SMCO3 (Single-pass membrane and coiled-coil domain-containing protein 3) in Homo sapiens

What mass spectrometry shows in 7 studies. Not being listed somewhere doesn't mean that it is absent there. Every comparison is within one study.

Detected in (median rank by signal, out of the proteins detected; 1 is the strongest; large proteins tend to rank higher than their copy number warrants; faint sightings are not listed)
• mammary xenograft tumor (Homo sapiens with Mus musculus) [no. 500 of 8100 (1 study)]
• lens [no. 190 of 880 (2 studies, 170 to 220)]
• anterior lens capsule [no. 3100 of 5500 (1 study)]
• lentoid bodies [no. 5900 of 8700 (1 study)]

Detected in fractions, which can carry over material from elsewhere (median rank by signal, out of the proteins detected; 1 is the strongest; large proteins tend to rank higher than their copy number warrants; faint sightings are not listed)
• lens, urea-insoluble fraction [no. 85 of 400 (1 study)]

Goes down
• squamous cell carcinoma vs adenocarcinoma — early-stage non-small cell lung cancer tumours — 1.5-fold (n=32)
• large cell carcinoma vs adenocarcinoma — early-stage non-small cell lung cancer tumours — 1.5-fold (n=22)
• large cell neuroendocrine carcinoma vs adenocarcinoma — early-stage non-small cell lung cancer tumours — 1.4-fold (n=10)
• ovariectomy with vehicle vs intact mice with vehicle — MM134 human lobular carcinoma cell xenograft tumours grown intraductally in mouse mammary glands — 8.3-fold (n=5)